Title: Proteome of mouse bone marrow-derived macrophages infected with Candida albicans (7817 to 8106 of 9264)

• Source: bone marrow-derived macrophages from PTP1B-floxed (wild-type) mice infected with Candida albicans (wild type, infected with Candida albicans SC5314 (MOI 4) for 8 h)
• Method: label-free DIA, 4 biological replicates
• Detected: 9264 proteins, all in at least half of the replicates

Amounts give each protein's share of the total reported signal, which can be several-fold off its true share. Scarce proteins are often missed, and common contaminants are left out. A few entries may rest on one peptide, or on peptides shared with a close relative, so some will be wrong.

gene,protein,organism,abundance (ppm),detected_in
Zc3h7b,F8Zinc finger CCCH type containing 7B,Mus musculus,1.2,4/4
PXA1,ATP-binding cassette long-chain fatty acid transporter,Candida albicans,1.2,4/4
ATP14,F1F0 ATP synthase subunit h,Candida albicans,1.2,3/4
Bcs1l,Mitochondrial chaperone BCS1,Mus musculus,1.2,4/4
STV1,V-type proton ATPase subunit a,Candida albicans,1.2,3/4
Comp,Cartilage oligomeric matrix protein,Mus musculus,1.2,4/4
orf19.7778,LisH domain-containing protein,Candida albicans,1.2,4/4
VPS53,Vps53p,Candida albicans,1.2,4/4
Tfcp2,Alpha-globin transcription factor CP2,Mus musculus,1.2,4/4
orf19.9672,Enoyl reductase (ER) domain-containing protein,Candida albicans,1.2,3/4
orf19.11410,C2H2-type domain-containing protein,Candida albicans,1.2,4/4
Zc3h7a,Q3C3H1-type domain-containing protein,Mus musculus,1.1,4/4
orf19.7506,Uncharacterized protein,Candida albicans,1.1,4/4
Pdp2,Q5MKIAA1348 protein,Mus musculus,1.1,4/4
Casc3,Protein CASC3,Mus musculus,1.1,4/4
SSN2,Mediator of RNA polymerase II transcription subunit 13,Candida albicans,1.1,3/4
Rad9a,Cell cycle checkpoint control protein RAD9A,Mus musculus,1.1,4/4
orf19.11235,Protein kinase,Candida albicans,1.1,4/4
Atg13,Autophagy-related protein 13,Mus musculus,1.1,4/4
Ggact,Gamma-glutamylaminecyclotransferase,Mus musculus,1.1,4/4
orf19.12049,Uncharacterized protein,Candida albicans,1.1,4/4
Slc28a2,Sodium/nucleoside cotransporter 2,Mus musculus,1.1,4/4
Cetn3,Centrin-3,Mus musculus,1.1,4/4
Yipf1,Protein YIPF1,Mus musculus,1.1,4/4
PHO23,Chromatin modification-related protein,Candida albicans,1.1,4/4
orf19.10962,Vacuolar protein sorting-associated protein 68,Candida albicans,1.1,4/4
orf19.11998,5-formyltetrahydrofolate cyclo-ligase,Candida albicans,1.1,4/4
orf19.8088,ubiquitinyl hydrolase 1,Candida albicans,1.1,4/4
Cyb561d2,Transmembrane reductase CYB561D2,Mus musculus,1.1,4/4
orf19.11335,Serine/threonine protein kinase,Candida albicans,1.1,4/4
Pfkfb2,"6-phosphofructo-2-kinase/fructose-2,6-bisphosphatase 2",Mus musculus,1.1,3/4
Mrpl50,Large ribosomal subunit protein mL50,Mus musculus,1.1,3/4
CDC123,Translation initiation factor eIF2 assembly protein,Candida albicans,1.1,4/4
Mapk8,Mitogen-activated protein kinase 8,Mus musculus,1.1,4/4
Zmat2,Zinc finger matrin-type protein 2,Mus musculus,1.1,4/4
ABG1,Protein BIG1,Candida albicans,1.1,3/4
SOD4,Cell surface superoxide dismutase [Cu-Zn] 4,Candida albicans,1.1,3/4
Pdlim7,PDZ and LIM domain protein 7,Mus musculus,1.1,4/4
CTA1,Cta1p,Candida albicans,1.1,4/4
orf19.13625,Chromatin-binding protein,Candida albicans,1.1,3/4
Abhd4,(Lyso)-N-acylphosphatidylethanolamine lipase,Mus musculus,1.1,4/4
Timeless,Protein timeless homolog,Mus musculus,1.1,4/4
Nsun7,Putative methyltransferase NSUN7,Mus musculus,1.1,3/4
Ddx49,Probable ATP-dependent RNA helicase DDX49,Mus musculus,1.1,4/4
Eif4e3,Eukaryotic translation initiation factor 4E type 3,Mus musculus,1.1,4/4
Pou2f1,"POU domain, class 2, transcription factor 1",Mus musculus,1.1,4/4
orf19.10694,Protein transport protein SFT2,Candida albicans,1.1,4/4
NAT4,N-alpha-acetyltransferase 40,Candida albicans,1.1,4/4
TIM8,Mitochondrial import inner membrane translocase subunit TIM8,Candida albicans,1.1,3/4
Otud7b,OTU domain-containing protein 7B,Mus musculus,1.1,4/4
Fut11,GDP-fucose protein O-fucosyltransferase 4,Mus musculus,1.1,4/4
RRP8,Ribosomal RNA-processing protein 8,Candida albicans,1.1,4/4
orf19.11647,ATPase domain-containing protein,Candida albicans,1.1,4/4
Elp5,Elongator complex protein 5,Mus musculus,1.1,4/4
Hus1,Checkpoint protein HUS1,Mus musculus,1.1,4/4
HYM1,Hym1p,Candida albicans,1.1,3/4
orf19.12742,UPF3 domain-containing protein,Candida albicans,1.1,4/4
Fundc1,FUN14 domain-containing protein 1,Mus musculus,1.1,4/4
Ctla2b,Protein CTLA-2-beta,Mus musculus,1.1,3/4
Golim4,Golgi integral membrane protein 4,Mus musculus,1.1,4/4
orf19.13881,Uncharacterized protein,Candida albicans,1.1,4/4
Rbmx,"RNA-binding motif protein, X chromosome",Mus musculus,1.1,4/4
SWR1,Helicase SWR1,Candida albicans,1.1,4/4
Dtd1,D-aminoacyl-tRNA deacylase 1,Mus musculus,1.1,4/4
orf19.12197,Ornithine cyclodeaminase,Candida albicans,1.1,4/4
Acbd6,Acyl-CoA-binding domain-containing protein 6,Mus musculus,1.1,4/4
Dnajc17,DnaJ homolog subfamily C member 17,Mus musculus,1.1,4/4
YPP1,Uncharacterized protein,Candida albicans,1.1,4/4
orf19.14121,"ATPase expression protein 2, mitochondrial",Candida albicans,1.1,4/4
orf19.11939,Globin family profile domain-containing protein,Candida albicans,1.1,4/4
MED15,Mediator of RNA polymerase II transcription subunit 15,Candida albicans,1.1,4/4
PGA17,Predicted GPI-anchored protein 17,Candida albicans,1.1,4/4
orf19.12979,Guanine nucleotide exchange factor,Candida albicans,1.1,4/4
GAM1,Glucoamylase 1,Candida albicans,1.1,4/4
Mettl13,eEF1A lysine and N-terminal methyltransferase,Mus musculus,1.1,4/4
TOM7,Tom7p,Candida albicans,1,3/4
orf19.7341,Uncharacterized protein,Candida albicans,1,4/4
Tma16,Translation machinery-associated protein 16,Mus musculus,1,4/4
Traf2,TNF receptor-associated factor 2,Mus musculus,1,4/4
Dolk,Dolichol kinase,Mus musculus,1,4/4
Nfx1,Transcriptional repressor NF-X1,Mus musculus,1,4/4
Usp30,Ubiquitin carboxyl-terminal hydrolase 30,Mus musculus,1,4/4
Utp6,U3 small nucleolar RNA-associated protein 6 homolog,Mus musculus,1,4/4
Mrps10,Small ribosomal subunit protein uS10m,Mus musculus,1,4/4
Taf6,Transcription initiation factor TFIID subunit 6,Mus musculus,1,4/4
Top3b,DNA topoisomerase 3-beta-1,Mus musculus,1,4/4
Rbm33,RNA-binding protein 33,Mus musculus,1,4/4
Il2rg,Cytokine receptor common subunit gamma,Mus musculus,1,4/4
Cdc27,Cell division cycle protein 27 homolog,Mus musculus,1,4/4
orf19.11722,Derlin,Candida albicans,1,4/4
ERG25,C-4 methylsterol oxidase,Candida albicans,1,4/4
orf19.11660,ENTH domain-containing protein,Candida albicans,1,4/4
ATP25,"ATPase synthesis protein 25, mitochondrial",Candida albicans,1,4/4
TRP1,N-(5'-phosphoribosyl)anthranilate isomerase,Candida albicans,1,4/4
Srfbp1,Serum response factor-binding protein 1,Mus musculus,1,4/4
Pank1,Pantothenate kinase 1,Mus musculus,1,3/4
VPS52,Vps52p,Candida albicans,1,3/4
Gtse1,G2 and S phase-expressed protein 1,Mus musculus,1,4/4
RRP6,Exosome nuclease subunit,Candida albicans,1,3/4
Rnf135,E3 ubiquitin-protein ligase RNF135,Mus musculus,1,4/4
Stk17b,Serine/threonine-protein kinase 17B,Mus musculus,1,4/4
CFD1,Cytosolic Fe-S cluster assembly factor CFD1,Candida albicans,1,4/4
CTR2,Copper transport protein,Candida albicans,1,4/4
Esf1,ESF1 homolog,Mus musculus,1,4/4
NOP10,H/ACA ribonucleoprotein complex subunit NOP10,Candida albicans,1,4/4
Zwilch,Protein zwilch homolog,Mus musculus,1,4/4
VMA7,V-type proton ATPase subunit F,Candida albicans,1,4/4
orf19.8059,polynucleotide adenylyltransferase,Candida albicans,1,4/4
Ube2b,Ubiquitin-conjugating enzyme E2 B,Mus musculus,1,4/4
CYC3,Holocytochrome c-type synthase,Candida albicans,1,4/4
orf19.10802,Peptide-methionine (R)-S-oxide reductase,Candida albicans,1,4/4
SAM37,SAM complex subunit,Candida albicans,1,4/4
Q8VE95,UPF0598 protein C8orf82 homolog,Mus musculus,1,4/4
MSS4,1-phosphatidylinositol-4-phosphate 5-kinase,Candida albicans,1,4/4
orf19.8162,Uncharacterized protein,Candida albicans,1,4/4
B3GNT2,"N-acetyllactosaminide beta-1,3-N-acetylglucosaminyltransferase 2",Mus musculus,1,4/4
Kyat3,Kynurenine--oxoglutarate transaminase 3,Mus musculus,1,4/4
SNX3,Sorting nexin-3,Candida albicans,1,4/4
orf19.12184,Mtf2-like C-terminal domain-containing protein,Candida albicans,1,4/4
Ece1,Endothelin-converting enzyme 1,Mus musculus,1,4/4
Ppp4r3b,Serine/threonine-protein phosphatase 4 regulatory subunit 3B,Mus musculus,1,4/4
Itgb3,Integrin beta-3,Mus musculus,1,4/4
Elmod2,ELMO domain-containing protein 2,Mus musculus,1,4/4
Kmt2d,Histone-lysine N-methyltransferase 2D,Mus musculus,1,4/4
PEX17,Pex17p,Candida albicans,1,4/4
Ceacam1,Cell adhesion molecule CEACAM1,Mus musculus,1,4/4
VPS70,Putative zinc metalloprotease,Candida albicans,1,4/4
Rbm43,RNA-binding protein 43,Mus musculus,0.99,4/4
Tmem175,Endosomal/lysosomal proton channel TMEM175,Mus musculus,0.99,4/4
Tnxb,A0A571Tenascin XB,Mus musculus,0.99,3/4
orf19.12243,Basic amino acid transporter,Candida albicans,0.99,4/4
orf19.12852,Golgi transport complex subunit,Candida albicans,0.99,4/4
orf19.11187,Trafficking protein particle complex subunit 11 domain-containing protein,Candida albicans,0.99,4/4
Rdh10,Retinol dehydrogenase 10,Mus musculus,0.99,4/4
ANT1,Mitochondrial thiamine pyrophosphate carrier 1,Candida albicans,0.99,4/4
orf19.7553,Uncharacterized protein,Candida albicans,0.99,4/4
orf19.8863,Selenoprotein,Candida albicans,0.99,4/4
FLC1,Putative flavin adenine dinucleotide transporter,Candida albicans,0.98,4/4
orf19.8239,Uncharacterized protein,Candida albicans,0.98,4/4
MFG1,Morphogenetic regulator of filamentous growth protein 1,Candida albicans,0.98,4/4
Leprotl1,Leptin receptor overlapping transcript-like 1,Mus musculus,0.98,4/4
Tpst2,Protein-tyrosine sulfotransferase 2,Mus musculus,0.98,4/4
Mzt2,Mitotic-spindle organizing protein 2,Mus musculus,0.98,4/4
Col4a1,Collagen alpha-1(IV) chain,Mus musculus,0.98,4/4
Tfam,"Transcription factor A, mitochondrial",Mus musculus,0.97,4/4
Igfbp2,Insulin-like growth factor-binding protein 2,Mus musculus,0.97,4/4
orf19.12193,Conserved oligomeric Golgi complex subunit 5,Candida albicans,0.97,4/4
Ciao2b,Cytosolic iron-sulfur assembly component 2B,Mus musculus,0.97,4/4
orf19.961.2,Putative mitochondrial 54S ribosomal protein,Candida albicans,0.97,4/4
Bptf,A2Bromodomain PHD finger transcription factor,Mus musculus,0.97,4/4
orf19.11222,VPS9 domain-containing protein,Candida albicans,0.97,4/4
Slc25a40,Mitochondrial glutathione transporter SLC25A40,Mus musculus,0.97,4/4
SPB4,ATP-dependent rRNA helicase SPB4,Candida albicans,0.97,4/4
Med17,Mediator of RNA polymerase II transcription subunit 17,Mus musculus,0.97,4/4
Imp3,U3 small nucleolar ribonucleoprotein protein IMP3,Mus musculus,0.96,4/4
Igfbp4,Insulin-like growth factor-binding protein 4,Mus musculus,0.96,4/4
Sec22a,Vesicle-trafficking protein SEC22a,Mus musculus,0.96,4/4
Gtf2a2,Transcription initiation factor IIA subunit 2,Mus musculus,0.96,4/4
Dmap1,DNA methyltransferase 1-associated protein 1,Mus musculus,0.96,4/4
Fgfr1op2,FGFR1 oncogene partner 2 homolog,Mus musculus,0.96,4/4
orf19.7034,Uncharacterized protein,Candida albicans,0.96,4/4
Mnat1,CDK-activating kinase assembly factor MAT1,Mus musculus,0.95,4/4
Ehhadh,Peroxisomal bifunctional enzyme,Mus musculus,0.95,3/4
orf19.12244,Major facilitator superfamily (MFS) profile domain-containing protein,Candida albicans,0.95,4/4
Fbxl20,F-box/LRR-repeat protein 20,Mus musculus,0.95,3/4
Mrm1,"rRNA methyltransferase 1, mitochondrial",Mus musculus,0.95,4/4
Pik3r2,Phosphatidylinositol 3-kinase regulatory subunit beta,Mus musculus,0.95,4/4
Tmem144,Transmembrane protein 144,Mus musculus,0.95,3/4
Oard1,ADP-ribose glycohydrolase OARD1,Mus musculus,0.95,4/4
Gins3,DNA replication complex GINS protein PSF3,Mus musculus,0.95,4/4
TRM2,tRNA (uracil(54)-C(5))-methyltransferase,Candida albicans,0.95,3/4
orf19.13938,Bola-like protein,Candida albicans,0.95,4/4
Uros,Uroporphyrinogen-III synthase,Mus musculus,0.95,4/4
Tlk1,Serine/threonine-protein kinase tousled-like 1,Mus musculus,0.94,4/4
orf19.6980,Putative serine/threonine protein kinase,Candida albicans,0.94,4/4
orf19.13862,Glutaredoxin domain-containing protein,Candida albicans,0.94,4/4
Gtf2a1,Transcription initiation factor IIA subunit 1,Mus musculus,0.94,4/4
Nmes1,Normal mucosa of esophagus-specific gene 1 protein,Mus musculus,0.94,4/4
EFR3,Protein EFR3,Candida albicans,0.94,4/4
orf19.11157,Trafficking protein particle complex subunit,Candida albicans,0.94,4/4
orf19.9052,Endoplasmic reticulum membrane protein,Candida albicans,0.94,4/4
RPP1A,Large ribosomal subunit protein P1A,Candida albicans,0.94,4/4
Gtpbp3,"5-taurinomethyluridine-[tRNA] synthase subunit GTPB3, mitochondrial",Mus musculus,0.94,4/4
Zdhhc21,Palmitoyltransferase ZDHHC21,Mus musculus,0.93,4/4
orf19.10850,UBA domain-containing protein,Candida albicans,0.93,4/4
RTG3,Rtg3p,Candida albicans,0.93,4/4
PEX22,Peroxisome assembly protein 22,Candida albicans,0.93,4/4
Mob3c,MOB kinase activator 3C,Mus musculus,0.93,4/4
orf19.8936,Sulfurtransferase,Candida albicans,0.93,4/4
SNF6,Uncharacterized protein,Candida albicans,0.93,4/4
Hdac4,Histone deacetylase 4,Mus musculus,0.93,4/4
OLE2,Acyl-CoA desaturase,Candida albicans,0.93,4/4
AEP1,ATPase expression protein 1,Candida albicans,0.92,4/4
Abca13,ATP-binding cassette sub-family A member 13,Mus musculus,0.92,3/4
orf19.9002,Uncharacterized protein,Candida albicans,0.92,4/4
Plekha1,Pleckstrin homology domain-containing family A member 1,Mus musculus,0.92,4/4
Mak16,Protein MAK16 homolog,Mus musculus,0.92,4/4
orf19.10376,DNA helicase,Candida albicans,0.92,4/4
Slc35b4,Nucleotide sugar transporter SLC35B4,Mus musculus,0.92,4/4
Ormdl1,ORM1-like protein 1,Mus musculus,0.91,4/4
L2hgdh,"L-2-hydroxyglutarate dehydrogenase, mitochondrial",Mus musculus,0.91,4/4
orf19.10197,Transcription initiation factor IIA large subunit,Candida albicans,0.91,4/4
PRI2,DNA primase large subunit,Candida albicans,0.91,4/4
Cxcl2,C-X-C motif chemokine 2,Mus musculus,0.91,4/4
SAP5,Secreted aspartic protease 5,Candida albicans,0.91,4/4
Egr2,E3 SUMO-protein ligase EGR2,Mus musculus,0.91,4/4
NCE103,Carbonic anhydrase,Candida albicans,0.91,4/4
PDS5,Pds5p,Candida albicans,0.91,4/4
HYU1,5-oxoprolinase,Candida albicans,0.9,4/4
MAL31,Maltose permease,Candida albicans,0.9,4/4
orf19.8405,Phospholipid-transporting ATPase,Candida albicans,0.9,4/4
orf19.10678,GPN-loop GTPase 2,Candida albicans,0.9,4/4
Map4k3,Mitogen-activated protein kinase kinase kinase kinase 3,Mus musculus,0.9,4/4
Tyw1,S-adenosyl-L-methionine-dependent tRNA 4-demethylwyosine synthase TYW1,Mus musculus,0.9,4/4
PAPALPHA,Poly(A) polymerase PAPalpha,Candida albicans,0.9,4/4
Arl4c,ADP-ribosylation factor-like protein 4C,Mus musculus,0.9,4/4
Alg10b,"Dol-P-Glc:Glc(2)Man(9)GlcNAc(2)-PP-Dol alpha-1,2-glucosyltransferase",Mus musculus,0.89,4/4
RPC53,DNA-directed RNA polymerase III subunit,Candida albicans,0.89,4/4
DAO1,Dao1p,Candida albicans,0.89,4/4
orf19.7347,E2 ubiquitin-conjugating protein,Candida albicans,0.89,4/4
orf19.8708,Chromatin modification protein,Candida albicans,0.89,3/4
TAZ1,Tafazzin family protein,Candida albicans,0.89,4/4
Klhl9,Kelch-like protein 9,Mus musculus,0.89,3/4
Pla2g7,Platelet-activating factor acetylhydrolase,Mus musculus,0.89,4/4
orf19.7375,RRM domain-containing protein,Candida albicans,0.89,4/4
Fchsd1,F-BAR and double SH3 domains protein 1,Mus musculus,0.89,4/4
Arln,Sarcoplasmic/endoplasmic reticulum calcium ATPase regulator ARLN,Mus musculus,0.89,4/4
Frmd4b,FERM domain-containing protein 4B,Mus musculus,0.89,4/4
orf19.14050,NADP-dependent oxidoreductase domain-containing protein,Candida albicans,0.89,4/4
Prkd3,Serine/threonine-protein kinase D3,Mus musculus,0.89,3/4
SOG2,Sog2p,Candida albicans,0.89,4/4
Nrros,Transforming growth factor beta activator LRRC33,Mus musculus,0.89,4/4
Ino80,Chromatin-remodeling ATPase INO80,Mus musculus,0.88,2/4
Gpr180,Integral membrane protein GPR180,Mus musculus,0.88,4/4
Phc2,Polyhomeotic-like protein 2,Mus musculus,0.88,4/4
ALG9,Mannosyltransferase,Candida albicans,0.88,4/4
Brk1,Protein BRICK1,Mus musculus,0.88,4/4
SMC5,Structural maintenance of chromosomes protein 5,Candida albicans,0.88,4/4
TEL1,Serine/threonine-protein kinase TEL1,Candida albicans,0.88,2/4
Lekr1,"A0A571Leucine, glutamate and lysine rich 1",Mus musculus,0.88,3/4
Clec5a,C-type lectin domain family 5 member A,Mus musculus,0.88,4/4
NAD4,NADH-ubiquinone oxidoreductase chain 4,Candida albicans,0.88,4/4
Slc66a2,Solute carrier family 66 member 2,Mus musculus,0.88,4/4
Fam89b,Leucine repeat adapter protein 25,Mus musculus,0.87,4/4
Cdc42se1,CDC42 small effector protein 1,Mus musculus,0.87,2/4
PEX3,Peroxisomal biogenesis factor 3,Candida albicans,0.87,4/4
CHS6,Chs6p,Candida albicans,0.87,4/4
orf19.13948,DUF2470 domain-containing protein,Candida albicans,0.87,4/4
orf19.8777,Uncharacterized protein,Candida albicans,0.87,4/4
Zfyve27,Protrudin,Mus musculus,0.87,4/4
Tnrc6b,Trinucleotide repeat-containing gene 6B protein,Mus musculus,0.87,4/4
orf19.9918,isoleucine--tRNA ligase,Candida albicans,0.87,4/4
Padi2,Protein-arginine deiminase type-2,Mus musculus,0.87,4/4
VPS24,ESCRT-III subunit protein,Candida albicans,0.86,4/4
orf19.7023,PWWP domain-containing protein,Candida albicans,0.86,4/4
Nfatc1,"Nuclear factor of activated T-cells, cytoplasmic 1",Mus musculus,0.86,4/4
orf19.9713,Ribosome biosynthesis protein,Candida albicans,0.86,4/4
Znf592,Zinc finger protein 592,Mus musculus,0.86,4/4
Tlr1,Toll-like receptor 1,Mus musculus,0.86,4/4
Aasdhppt,L-aminoadipate-semialdehyde dehydrogenase-phosphopantetheinyl transferase,Mus musculus,0.85,4/4
orf19.8255,J domain-containing protein,Candida albicans,0.85,4/4
orf19.7100,Amino acid transporter transmembrane domain-containing protein,Candida albicans,0.85,3/4
orf19.9415,N-acetyltransferase domain-containing protein,Candida albicans,0.85,3/4
Afg2b,ATPase family gene 2 protein homolog B,Mus musculus,0.85,4/4
Cant1,Soluble calcium-activated nucleotidase 1,Mus musculus,0.84,3/4
Cdc40,Pre-mRNA-processing factor 17,Mus musculus,0.84,4/4
Cd86,T-lymphocyte activation antigen CD86,Mus musculus,0.84,4/4
Osbpl7,A2Oxysterol-binding protein,Mus musculus,0.84,4/4
Ube2j2,Ubiquitin-conjugating enzyme E2 J2,Mus musculus,0.84,4/4
Naa11,N-alpha-acetyltransferase 11,Mus musculus,0.84,3/4
Ppef2,Serine/threonine-protein phosphatase with EF-hands 2,Mus musculus,0.84,4/4
Selenok,Selenoprotein K,Mus musculus,0.84,4/4
LRWD1,Leucine-rich repeat and WD repeat-containing protein 1,Mus musculus,0.84,3/4
CAALFM_C210720CA,Probable magnesium transporter,Candida albicans,0.83,4/4
Sdhaf2,"Succinate dehydrogenase assembly factor 2, mitochondrial",Mus musculus,0.83,4/4
orf19.3663.1,Zinc_ribbon_15 domain-containing protein,Candida albicans,0.83,4/4
Gna11,Guanine nucleotide-binding protein subunit alpha-11,Mus musculus,0.83,4/4
Arr3,Arrestin-C,Mus musculus,0.83,4/4
BIO32,Bio32p,Candida albicans,0.83,4/4
orf19.2318.1,Inositol phosphorylceramide synthase regulatory subunit KEI1,Candida albicans,0.83,4/4
SPC25,Probable kinetochore protein SPC25,Candida albicans,0.83,4/4
Nf2,Merlin,Mus musculus,0.82,4/4
orf19.10676,"Protoheme IX farnesyltransferase, mitochondrial",Candida albicans,0.82,4/4
SSK1,Oxidative stress response two-component system protein SSK1,Candida albicans,0.82,4/4
Clec7a,C-type lectin domain family 7 member A,Mus musculus,0.82,4/4
Atp5mc2/Atp5mc3/Atp5mc1,"ATP synthase F(0) complex subunit C2, mitochondrial",Mus musculus,0.82,4/4
Pop4,Ribonuclease P protein subunit p29,Mus musculus,0.82,4/4
SKI3,SKI complex subunit tetratricopeptide repeat protein,Candida albicans,0.81,4/4
Mkrn2,E3 ubiquitin-protein ligase makorin-2,Mus musculus,0.81,3/4
Wdr47,WD repeat-containing protein 47,Mus musculus,0.81,4/4